Title: Proteins co-purifying with GFP-tagged HAPSTR1-ΔA96 versus GFP alone in human RPE1 p53-null cells

HAPSTR1-ΔA96 lacks a single alanine at position 96, a change designed from a structural model of the HAPSTR1–HUWE1 complex to disrupt binding to the E3 ubiquitin ligase HUWE1. Human RPE1 cells lacking p53 expressed either this mutant fused to eGFP or eGFP alone from a doxycycline-inducible promoter. Anti-GFP pull-downs were compared to see which partners the mutant still captures.

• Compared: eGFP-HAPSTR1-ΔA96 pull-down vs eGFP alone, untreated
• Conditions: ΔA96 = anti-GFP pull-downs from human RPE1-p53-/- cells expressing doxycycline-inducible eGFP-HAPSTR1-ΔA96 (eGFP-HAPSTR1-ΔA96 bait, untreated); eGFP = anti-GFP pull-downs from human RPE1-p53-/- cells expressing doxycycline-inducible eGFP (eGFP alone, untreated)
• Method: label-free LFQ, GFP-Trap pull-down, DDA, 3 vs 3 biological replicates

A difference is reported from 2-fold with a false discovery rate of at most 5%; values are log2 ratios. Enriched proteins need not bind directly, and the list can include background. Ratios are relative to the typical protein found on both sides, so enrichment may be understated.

Of 957 proteins compared, 1 was enriched.

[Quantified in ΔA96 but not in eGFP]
• HUWE1-associated protein modifying stress responses 1 (HAPSTR1); 3/3 replicates

HUWE1 is not among the proteins enriched with the mutant, unlike with the unmodified protein. This is consistent with the deletion weakening or removing the HUWE1 interaction, as the authors intended. The bait itself is detected only in the mutant pull-downs.